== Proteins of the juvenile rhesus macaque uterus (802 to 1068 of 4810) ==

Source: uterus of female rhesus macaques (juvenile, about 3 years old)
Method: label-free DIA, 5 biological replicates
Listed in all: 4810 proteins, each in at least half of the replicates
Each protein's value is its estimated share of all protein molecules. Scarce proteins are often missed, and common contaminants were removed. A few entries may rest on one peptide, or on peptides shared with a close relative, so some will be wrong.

802. F7GXQ7: 77 ppm
803. PALM, Paralemmin-1: 76 ppm
804. CMBL, Carboxymethylenebutenolidase homolog: 76 ppm
805. A0A1D5RKT6: 76 ppm
806. F7DV12: 76 ppm
807. ZNF428, Zinc finger protein 428: 76 ppm
808. DCXR, L-xylulose reductase: 76 ppm
809. AZGP1, Zinc-alpha-2-glycoprotein: 76 ppm
810. ALKBH4, AlkB homolog 4, lysine demethylase: 76 ppm
811. MAOA, Amine oxidase: 76 ppm
812. UBTD2, Ubiquitin domain containing 2: 75 ppm, seen in 4 of 5
813. F6RSH7: 75 ppm
814. EGK_17326, RNA helicase aquarius: 75 ppm
815. TRIM28, Transcription intermediary factor 1-beta: 75 ppm
816. EGK_06115, Neuroblast differentiation-associated protein AHNAK: 75 ppm
817. A0A1D5QF56: 75 ppm
818. EHD4, EH domain containing 4: 75 ppm
819. A0A0B4J1D0: 75 ppm
820. GPNMB, Transmembrane glycoprotein NMB: 75 ppm
821. ESYT1, Extended synaptotagmin-1: 75 ppm
822. ETFA, Electron transfer flavoprotein subunit alpha: 75 ppm
823. F6VSH3: 75 ppm
824. NDUFV2, NADH dehydrogenase [ubiquinone] flavoprotein 2, mitochondrial: 75 ppm
825. MACROH2A2, Core histone macro-H2A: 75 ppm
826. VPS26A, VPS26, retromer complex component A: 75 ppm
827. DLST, Dihydrolipoyllysine-residue succinyltransferase component of 2-oxoglutarate dehydrogenase complex, mitochondrial: 74 ppm
828. VTN, Vitronectin: 74 ppm
829. PCBD1, Pterin-4-alpha-carbinolamine dehydratase: 74 ppm
830. RTRAF, RNA transcription, translation and transport factor protein: 74 ppm
831. CD47, Leukocyte surface antigen CD47: 74 ppm
832. AHCYL2, Adenosylhomocysteinase like 2: 74 ppm
833. RBPMS, RNA binding protein, mRNA processing factor: 74 ppm
834. F6YSK1, Ig-like domain-containing protein: 74 ppm
835. TXNDC17, Thioredoxin domain-containing protein 17: 74 ppm
836. S100A4, Protein S100: 74 ppm
837. KPNB1, Importin subunit beta-1: 74 ppm
838. LOC115945174, Histone H3: 74 ppm, seen in 4 of 5
839. ATP2B4, Calcium-transporting ATPase: 74 ppm
840. EGK_10541, Large ribosomal subunit protein P1: 73 ppm
841. A0A1D5QNC7: 73 ppm
842. UBE2D4, E2 ubiquitin-conjugating enzyme: 73 ppm
843. ACO1, Cytoplasmic aconitate hydratase: 73 ppm
844. RPL5, Large ribosomal subunit protein uL18: 73 ppm
845. ITSN2, Intersectin 2: 73 ppm, seen in 3 of 5
846. SF3B3, Splicing factor 3B subunit 3: 73 ppm
847. TINF2, Magnesium-dependent phosphatase 1: 73 ppm
848. STRBP, Spermatid perinuclear RNA-binding protein: 73 ppm
849. APOC2, Apolipoprotein C-II: 73 ppm
850. A0A1D5RED3: 73 ppm
851. EGK_07498, Endoplasmic reticulum resident protein 44: 73 ppm
852. SORBS2, Sorbin and SH3 domain containing 2: 73 ppm
853. F7FQN1: 72 ppm
854. APEX1, DNA repair nuclease/redox regulator APEX1: 72 ppm
855. CAT, Catalase: 72 ppm
856. A0A1D5Q0T7: 72 ppm
857. A0A1D5R1N5: 72 ppm
858. A0A1D5QLC1: 72 ppm
859. C1QBP, Complement component 1 Q subcomponent-binding protein, mitochondrial: 71 ppm
860. RBBP9, Serine hydrolase RBBP9: 71 ppm
861. SERPINF1, Serpin family F member 1: 71 ppm
862. A0A1D5Q507: 71 ppm
863. LMCD1, LIM and cysteine-rich domains protein 1: 71 ppm
864. ANXA7, Annexin: 71 ppm
865. CYFIP1, Cytoplasmic FMR1-interacting protein 1 isoform a: 71 ppm
866. ACADVL, Very long-chain specific acyl-CoA dehydrogenase, mitochondrial: 71 ppm
867. A0A1D5QV29: 71 ppm
868. ACTR2, Actin-related protein 2: 70 ppm
869. CHD1, Chromodomain helicase DNA binding protein 1: 70 ppm
870. QDPR, Dihydropteridine reductase: 70 ppm
871. A0A1D5RJN2: 70 ppm
872. A0A1D5Q3M8: 70 ppm
873. A0A0H4LJN0, Immunglobulin light chain variable region: 69 ppm
874. CCT5, T-complex protein 1 subunit epsilon: 69 ppm
875. SSR1, Translocon-associated protein subunit alpha: 69 ppm
876. RPS17, Small ribosomal subunit protein eS17: 69 ppm
877. RPL13, 60S ribosomal protein L13: 68 ppm
878. GNAQ, Guanine nucleotide-binding protein subunit alpha: 68 ppm
879. A0A1D5R901: 68 ppm
880. A0A1D5QJQ3: 68 ppm
881. A0A1D5QHI0: 68 ppm
882. A0A1D5Q2R6, Purine rich element binding protein A: 68 ppm
883. NUDT3, Small ribosomal subunit protein eS10: 68 ppm
884. LSM3, U6 snRNA-associated Sm-like protein LSm3: 68 ppm
885. A0A1D5Q4F5: 68 ppm
886. MTPN, Myotrophin: 68 ppm
887. DBI, Acyl-CoA-binding protein: 68 ppm
888. LSM7, U6 snRNA-associated Sm-like protein LSm7: 68 ppm
889. IDH2, isocitrate dehydrogenase (NADP(+)): 67 ppm
890. LMAN2, Lectin, mannose binding 2: 67 ppm
891. F7HLH9: 67 ppm
892. TBCK, TBC1 domain containing kinase: 67 ppm
893. LOC702046, Serpin B6: 67 ppm
894. F7HAK4: 67 ppm
895. LENG8, Leukocyte receptor cluster member 8: 67 ppm, seen in 3 of 5
896. U2AF2, Splicing factor U2AF subunit: 67 ppm
897. SNX1, Sorting nexin-1: 67 ppm
898. MATR3, Matrin-3: 67 ppm
899. F6QDA6: 67 ppm
900. A0A1D5Q490: 67 ppm
901. EGK_07364, Stomatin: 67 ppm
902. DNAJC10, DnaJ homolog subfamily C member 10: 66 ppm
903. RTCB, RNA-splicing ligase RtcB homolog: 66 ppm
904. RAB5C, small monomeric GTPase: 66 ppm
905. USP5, Ubiquitin carboxyl-terminal hydrolase: 66 ppm
906. A0A1D5QAU7: 66 ppm
907. A0A1D5RAS1: 66 ppm
908. A0A1D5RL55: 66 ppm
909. GSTM3, Glutathione S-transferase: 66 ppm
910. ENSA, Alpha-endosulfine: 66 ppm
911. PARVB, Parvin beta: 66 ppm, seen in 4 of 5
912. TFG, Protein TFG isoform 1: 66 ppm
913. A0A1D5Q088: 66 ppm
914. EGK_03116, NADH-cytochrome b5 reductase: 65 ppm
915. KRAS, small monomeric GTPase: 65 ppm
916. ANP32B, Acidic leucine-rich nuclear phosphoprotein 32 family member: 65 ppm
917. RAB2A, small monomeric GTPase: 65 ppm
918. SLC25A6, ADP/ATP translocase: 65 ppm
919. PDCD5, Programmed cell death protein 5: 65 ppm
920. LIMS1, LIM and senescent cell antigen-like-containing domain protein: 65 ppm
921. GNG12, Guanine nucleotide-binding protein subunit gamma: 65 ppm
922. MAGOH, Mago homolog, exon junction complex subunit: 65 ppm
923. A0A1D5QST3: 65 ppm
924. FAHD2A, Fumarylacetoacetate hydrolase domain containing 2A: 64 ppm
925. DYNLRB1, Dynein light chain roadblock: 64 ppm
926. A0A1D5R3V0: 64 ppm
927. MORC2, MORC family CW-type zinc finger 2: 64 ppm, seen in 4 of 5
928. A0A1D5QJU7: 64 ppm
929. LAP3, Cytosol aminopeptidase: 64 ppm
930. AP2B1, AP complex subunit beta: 64 ppm
931. F7HI62, Microtubule-associated proteins 1A/1B light chain 3B: 64 ppm
932. SPAG5, Sperm associated antigen 5: 63 ppm
933. F7GNS6: 63 ppm
934. ESYT2, Extended synaptotagmin-2: 63 ppm
935. LYPLA1, Acyl-protein thioesterase 1: 63 ppm
936. FMNL2, Formin like 2: 63 ppm
937. PCYOX1, Prenylcysteine oxidase 1: 63 ppm
938. RPL8, Large ribosomal subunit protein uL2: 63 ppm
939. EGK_10515, Tubulin-folding cofactor B: 62 ppm
940. GNG11, Guanine nucleotide-binding protein subunit gamma: 62 ppm, seen in 3 of 5
941. A0A1D5R940, Ig-like domain-containing protein: 62 ppm
942. CRK, Adapter molecule crk: 62 ppm
943. A0A1D5QW71: 62 ppm
944. NDUFA4, Cytochrome c oxidase subunit NDUFA4: 62 ppm
945. RPL3, 60S ribosomal protein L3: 62 ppm
946. WARS, Tryptophan--tRNA ligase, cytoplasmic: 62 ppm
947. CPNE3, Copine-3: 62 ppm
948. PDLIM1, PDZ and LIM domain 1: 62 ppm
949. PEPD, Xaa-Pro dipeptidase: 61 ppm
950. F6S5A2: 61 ppm
951. FUBP1, Far upstream element-binding protein 1: 61 ppm
952. DARS1, Aspartate--tRNA ligase, cytoplasmic: 61 ppm
953. ALDOC, Fructose-bisphosphate aldolase: 61 ppm
954. PAWR, Pro-apoptotic WT1 regulator: 61 ppm
955. EGK_15643, Phosphopentomutase: 61 ppm
956. SNRNP70, U1 small nuclear ribonucleoprotein 70 kDa: 61 ppm
957. F7GF27: 61 ppm
958. PRPS2, Ribose-phosphate pyrophosphokinase 2: 61 ppm
959. A0A1D5RBQ9: 60 ppm
960. MAPRE1, Microtubule-associated protein RP/EB family member 1: 60 ppm
961. TMEM198, Transmembrane protein 198: 60 ppm
962. USMG5, Up-regulated during skeletal muscle growth protein 5: 60 ppm
963. EGK_07772, Uncharacterized protein: 60 ppm
964. ATP5I, ATP synthase F(0) complex subunit e, mitochondrial: 60 ppm
965. SAA4, Serum amyloid A protein: 60 ppm
966. COTL1, Coactosin-like protein: 60 ppm
967. PROSC, Pyridoxal phosphate homeostasis protein: 60 ppm
968. PREP, Prolyl endopeptidase: 60 ppm
969. ERLIN2, Erlin: 60 ppm
970. F6S2N2: 60 ppm
971. A0A1D5QDQ9: 60 ppm
972. TSN, Translin: 60 ppm
973. A0A1D5Q0H4: 59 ppm
974. SHFL, Shiftless antiviral inhibitor of ribosomal frameshifting: 59 ppm
975. DNM2, Dynamin-2: 59 ppm
976. A0A1D5QIE6: 59 ppm
977. H9H523, Ig-like domain-containing protein: 59 ppm
978. SUCLG2, Succinate--CoA ligase [GDP-forming] subunit beta, mitochondrial: 59 ppm
979. EGK_14738, Complement factor B: 59 ppm
980. A0A1D5QWE7: 59 ppm, seen in 4 of 5
981. TARDBP, TAR DNA-binding protein 43: 58 ppm
982. CPQ, Carboxypeptidase Q: 58 ppm
983. EGK_03077, E3 ubiquitin-protein ligase RBX1: 58 ppm
984. SERPINB1, Leukocyte elastase inhibitor: 58 ppm
985. USP14, Ubiquitin carboxyl-terminal hydrolase: 58 ppm
986. PSMB2, Proteasome subunit beta: 58 ppm
987. CENPE, Centromere-associated protein E: 58 ppm
988. GOT1, Aspartate aminotransferase: 58 ppm
989. EGK_15656, Large ribosomal subunit protein uL6: 57 ppm
990. HSPG2, Basement membrane-specific heparan sulfate proteoglycan core protein: 57 ppm
991. EIF2S1, Eukaryotic translation initiation factor 2 subunit 1: 57 ppm
992. EGK_10893, Reticulocalbin-3: 57 ppm
993. UGDH, UDP-glucose 6-dehydrogenase: 57 ppm
994. ATP1B1, Sodium/potassium-transporting ATPase subunit beta: 57 ppm
995. IMPA1, Inositol-1-monophosphatase: 56 ppm
996. SSRP1, FACT complex subunit SSRP1: 56 ppm
997. TPD52L2, TPD52 like 2: 56 ppm
998. CEP290, Centrosomal protein of 290 kDa: 56 ppm
999. ETHE1, Persulfide dioxygenase ETHE1, mitochondrial: 56 ppm
1000. EWSR1, RNA-binding protein EWS: 56 ppm
1001. SNRPB, Small nuclear ribonucleoprotein-associated protein: 56 ppm
1002. A0A1D5RJ46: 56 ppm
1003. A0A1D5R4Q7: 56 ppm
1004. A0A1D5QUZ8: 55 ppm
1005. AKR1A1, Aldo-keto reductase family 1 member A1: 55 ppm
1006. COX6C, Cytochrome c oxidase subunit 6C: 55 ppm
1007. VAPA, Vesicle-associated membrane protein-associated protein A: 55 ppm
1008. IMMT, MICOS complex subunit MIC60: 55 ppm
1009. PAICS, Bifunctional phosphoribosylaminoimidazole carboxylase/phosphoribosylaminoimidazole succinocarboxamide synthetase: 55 ppm
1010. F7EW39: 55 ppm
1011. APMAP, Adipocyte plasma membrane-associated protein: 55 ppm
1012. SYNM, Synemin isoform A: 55 ppm
1013. EGK_00378, Serine/arginine-rich splicing factor 10: 54 ppm
1014. EGK_00996, RRM domain-containing protein: 54 ppm
1015. A0A1D5Q4I5: 54 ppm
1016. F7BKH1: 54 ppm
1017. A0A1D5R999: 54 ppm
1018. HDHD2, Haloacid dehalogenase-like hydrolase domain-containing protein 2: 54 ppm
1019. F7BC73, 15-oxoprostaglandin 13-reductase: 54 ppm
1020. PPA2, Inorganic pyrophosphatase: 54 ppm
1021. EGK_14797, Man1/Src1-like C-terminal domain-containing protein: 54 ppm
1022. EGK_11536, ADP-ribosylation factor: 53 ppm
1023. EGK_13264, Carbonyl reductase (NADPH): 53 ppm
1024. F7D0N2: 53 ppm
1025. AFM, Afamin: 53 ppm
1026. SARNP, SAP domain-containing ribonucleoprotein: 53 ppm
1027. EGK_09812, Basigin: 53 ppm
1028. A0A1D5QWM5: 53 ppm
1029. FKBP10, peptidylprolyl isomerase: 53 ppm, seen in 4 of 5
1030. UBE2M, NEDD8-conjugating enzyme UBC12: 52 ppm
1031. OGDH, 2-oxoglutarate dehydrogenase complex component E1: 52 ppm
1032. F6PV37: 52 ppm
1033. MT1X, Metallothionein: 52 ppm
1034. TMED9, Transmembrane emp24 domain-containing protein 9: 52 ppm
1035. PRKACB, cAMP-dependent protein kinase: 52 ppm
1036. SUCLA2, Succinate--CoA ligase [ADP-forming] subunit beta, mitochondrial: 52 ppm
1037. F7H6A2: 52 ppm
1038. NOP58, Nucleolar protein 58: 52 ppm
1039. LCP1, Lymphocyte cytosolic protein 1: 52 ppm
1040. CTNND1, Catenin delta 1: 52 ppm
1041. H9EXZ7: 52 ppm
1042. RPS11, Small ribosomal subunit protein uS17: 52 ppm
1043. NFRKB, Nuclear factor related to kappa-B-binding protein: 51 ppm, seen in 4 of 5
1044. ATP5F1, ATP synthase subunit b: 51 ppm
1045. PSIP1, PC4 and SFRS1-interacting protein: 51 ppm
1046. RBM8A, RNA-binding protein 8A: 51 ppm
1047. A0A1D5QA62: 51 ppm
1048. APRT, Adenine phosphoribosyltransferase: 51 ppm
1049. PRKDC, DNA-dependent protein kinase catalytic subunit: 51 ppm
1050. POSTN, Periostin: 51 ppm
1051. F7ERJ8: 51 ppm
1052. GIMAP4, GTPase, IMAP family member 4: 51 ppm
1053. CARHSP1, Calcium-regulated heat-stable protein 1: 51 ppm
1054. RAP2C, Ras-related protein Rap-2: 50 ppm
1055. BTK, Mitochondrial import inner membrane translocase subunit: 50 ppm
1056. EGK_10413, Peptidyl-prolyl cis-trans isomerase: 50 ppm
1057. A0A1D5QS02: 50 ppm
1058. LOC708660, Ubiquinol-cytochrome c reductase hinge protein: 50 ppm
1059. CFH, Complement factor H: 50 ppm
1060. CNRIP1, CB1 cannabinoid receptor-interacting protein 1: 50 ppm
1061. SEC31A, Protein transport protein Sec31A: 50 ppm
1062. PSMA3, Proteasome subunit alpha type: 50 ppm
1063. EGK_11240, Fibronectin type-III domain-containing protein: 50 ppm
1064. NAP1L4, Nucleosome assembly protein 1 like 4: 50 ppm
1065. ITIH2, Inter-alpha-trypsin inhibitor heavy chain 2: 50 ppm
1066. SEPTIN6, Septin: 50 ppm
1067. ALDH3A2, Aldehyde dehydrogenase: 49 ppm
1068. PLP2, Proteolipid protein 2: 49 ppm